**Homo sapiens HLA-DOA, HLA class II histocompatibility antigen, DO alpha chain [P06340]**

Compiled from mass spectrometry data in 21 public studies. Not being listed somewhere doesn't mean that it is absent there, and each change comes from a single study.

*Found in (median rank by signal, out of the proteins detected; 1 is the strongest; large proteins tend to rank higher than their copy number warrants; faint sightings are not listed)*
- blastocyst — rank 11 of 5800 (1 study)
- 2-cell embryo — rank 36 of 6100 (1 study)
- germinal vesicle oocytes — rank 51 of 6000 (1 study)
- B cells — rank 740 of 2000 (1 study)
- chronic lymphocytic leukemia cells — rank 1100 of 3800 (3 studies, 910 to 1500)
- naive B cells — rank 1100 of 3300 (2 studies, 680 to 1500)
- tonsil — rank 1500 of 5000 (1 study)
- peripheral blood mononuclear cells — rank 2700 of 5900 (2 studies, 1200 to 4100)
- pelvis bone marrow — rank 3400 of 5500 (1 study)
- vertebra bone marrow — rank 3500 of 5400 (1 study)
- HMy2.C1R cells — rank 4700 of 7700 (1 study)
- melanoma — rank 5100 of 7300 (1 study)
- mobilized peripheral blood CD34+ cells — rank 5600 of 8300 (1 study)
- ovarian tumor — rank 6200 of 8900 (1 study)

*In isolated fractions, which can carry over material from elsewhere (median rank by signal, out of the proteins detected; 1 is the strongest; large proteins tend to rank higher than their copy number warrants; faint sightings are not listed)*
- activated naive B cells, organelles — rank 14 of 470 (1 study)
- P493-6 cells, membranes — rank 540 of 2700 (1 study)

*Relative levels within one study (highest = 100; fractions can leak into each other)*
- 380 cells 100, CCRF-SB cells 93, COG-LL-356h cells 84, COG-LL-394h cells 79, down to P12-ICHIKAWA cells 9

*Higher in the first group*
- interferon gamma vs untreated [human blood outgrowth endothelial cells grown in culture]: quantified only in BOEC IFNγ (n=3)
- interferon gamma vs untreated [cultured human brain endothelial cells]: quantified only in Brain IFNγ (n=3)
- interferon gamma vs untreated [cultured human umbilical vein endothelial cells]: quantified only in HUVEC IFNγ (n=3)
- interferon gamma vs untreated [cultured human liver endothelial cells]: quantified only in Liver IFNγ (n=3)
- interferon gamma vs untreated [cultured human lung endothelial cells]: quantified only in Lung IFNγ (n=3)
- DOT1L inhibitor plus EZH2 inhibitor vs DMSO [human OCI-Ly18 diffuse large B cell lymphoma cells]: 1.7x (n=4)
- DOT1L inhibitor vs DMSO [human OCI-Ly8 diffuse large B cell lymphoma cells]: 1.6x (n=4)
- ZNF217 knockout vs wild type [human RC-K8 lymphoma cell clones]: 1.5x (n=4)
- EZH2 inhibitor vs DMSO [human SU-DHL-6 diffuse large B cell lymphoma cells]: 2x (n=4)
- DOT1L inhibitor plus EZH2 inhibitor vs DMSO [human SU-DHL-6 diffuse large B cell lymphoma cells]: 1.9x (n=4)

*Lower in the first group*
- 48 h after BCR stimulation vs before stimulation [primary chronic lymphocytic leukemia B cells from peripheral blood of patients, cultured ex vivo]: 2.2x (n=6)
- 96 h after BCR stimulation vs before stimulation [primary chronic lymphocytic leukemia B cells from peripheral blood of patients, cultured ex vivo]: 2.6x (n=6)
- classical Hodgkin lymphoma cells vs germinal centre B cells [laser-microdissected cells from FFPE lymph node tissue of a patient with composite lymphoma]: 2.6x (n=4, technical repeats)
- classical Hodgkin lymphoma cells vs small lymphocytic lymphoma cells [laser-microdissected cells from FFPE lymph node tissue of a patient with composite lymphoma]: 2.2x (n=4, technical repeats)
- EZH2 inhibitor vs DMSO [human OCI-Ly8 diffuse large B cell lymphoma cells]: 1.6x (n=4)